# Vaccinia virus OPG147 (Virion membrane protein OPG147) [P68712]

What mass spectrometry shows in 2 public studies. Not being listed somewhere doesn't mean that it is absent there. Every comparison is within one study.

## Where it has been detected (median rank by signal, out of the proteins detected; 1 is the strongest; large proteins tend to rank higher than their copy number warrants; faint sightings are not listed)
- HFFF-TERT fibroblasts (Homo sapiens with Vaccinia virus); rank 2600 of 7200 (1 study)

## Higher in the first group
- vaccinia virus 6 h vs 18 h mock [human HFFF-TERT fibroblasts]: 4.2× (n=3)
- vaccinia virus 8 h vs 18 h mock [human HFFF-TERT fibroblasts]: 12× (n=3)
- vaccinia virus 12 h vs 18 h mock [human HFFF-TERT fibroblasts]: 36× (n=3)
- vaccinia virus 18 h vs 18 h mock [human HFFF-TERT fibroblasts]: 52× (n=3)
- C6L-deleted vs wild-type vaccinia virus infection (12 h) [human HFFF-TERT fibroblasts]: 1.5× (n=3)
- vvDD-IL15 vaccinia virus infection vs mock [human PANC-1 pancreatic carcinoma cells]: 3.9× (n=4)
- vvDD-IL2 vaccinia virus infection vs mock [human PANC-1 pancreatic carcinoma cells]: 4× (n=4)

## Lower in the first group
- MG132 (from 2 h after infection) vs no MG132, in vaccinia virus infection at 12 h [human HFFF-TERT fibroblasts]: 2.7× (n=3)

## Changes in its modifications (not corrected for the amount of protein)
- S76 phosphorylation (P68712): vvDD-IL2 vaccinia virus infection vs mock [human PANC-1 pancreatic carcinoma cells]: 3.3× higher (n=4)